== Arabidopsis thaliana MUD21.2 – AT5g66780/MUD21_2 [Q9FL02] ==

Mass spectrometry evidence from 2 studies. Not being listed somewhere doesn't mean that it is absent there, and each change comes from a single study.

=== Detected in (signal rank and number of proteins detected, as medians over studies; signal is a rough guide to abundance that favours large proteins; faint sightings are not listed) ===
  seed; #3000 of 7800 (1 study)

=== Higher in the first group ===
  rof1 rof2 double mutant Arabidopsis thaliana seedlings | heat acclimation (37 °C, 4.5 h) vs control 22 °C, rof1 rof2 double mutant | quantified only in double heat (n=3)
  rof1 rof2 double mutant Arabidopsis thaliana seedlings vs wild-type Arabidopsis thaliana seedlings | rof1 rof2 double mutant vs wild type, both after heat acclimation at 37 °C | 7.1-fold (n=3)